Chlamydomonas reinhardtii CHLRE_17g741450v5 – Uncharacterized protein

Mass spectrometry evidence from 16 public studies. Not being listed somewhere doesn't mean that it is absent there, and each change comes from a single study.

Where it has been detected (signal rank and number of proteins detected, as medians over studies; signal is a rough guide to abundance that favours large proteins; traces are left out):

* cultured cells: no. 440 of 2400 (14 studies, middle half 380 to 670)

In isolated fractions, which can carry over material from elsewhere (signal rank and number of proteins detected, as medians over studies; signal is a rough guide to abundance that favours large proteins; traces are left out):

* cultured cells, membranes: no. 380 of 1800 (1 study)

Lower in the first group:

* Chlamydomonas reinhardtii CC-4349 cells grown photoautotrophically; very low CO2 (24 h) vs high CO2, in wild type: 2.2× (n=6)
* Chlamydomonas reinhardtii CC-4349 cells grown photoautotrophically; very low CO2 (24 h) vs high CO2, in CP12 deletion mutant: 1.6× (n=6)

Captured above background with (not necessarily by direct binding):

* anti-HA pull-downs of plastid ribosomes (uL5c-HA) from Chlamydomonas reinhardtii CC-1690 cells vs anti-HA pull-downs from Chlamydomonas reinhardtii CC-1690 cells without HA-tagged protein; uL5c-HA pull-down vs untagged control, both after 180 min at 40 °C: 24× (n=3)